## Cricetulus griseus Cathepsin B (Ctsb) [G3H0L9]

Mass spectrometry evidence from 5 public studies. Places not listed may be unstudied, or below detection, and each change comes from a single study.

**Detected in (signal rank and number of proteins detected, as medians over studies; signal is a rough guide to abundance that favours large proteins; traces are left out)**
CHO-K1 cells — rank 460 of 3700 (4 studies, 310 to 1600)
CHO-K1GS cells — rank 730 of 4700 (1 study)

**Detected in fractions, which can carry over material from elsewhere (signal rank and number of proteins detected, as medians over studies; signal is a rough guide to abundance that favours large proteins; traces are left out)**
CHO cells, culture medium — rank 240 of 1400 (1 study)

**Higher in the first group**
small extracellular vesicles isolated by ultracentrifugation from the culture broth of CHO-K1 suspension cells in bioreactors; stationary phase vs logarithmic phase: 4.7x (n=2)

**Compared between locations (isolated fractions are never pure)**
Cricetulus griseus CHO-K1 cells; small extracellular vesicles vs microvesicles, logarithmic phase: quantified only in EV log phase (n=2)
Cricetulus griseus CHO-K1 cells; small extracellular vesicles vs microvesicles, late death phase: quantified only in EV late death (n=2)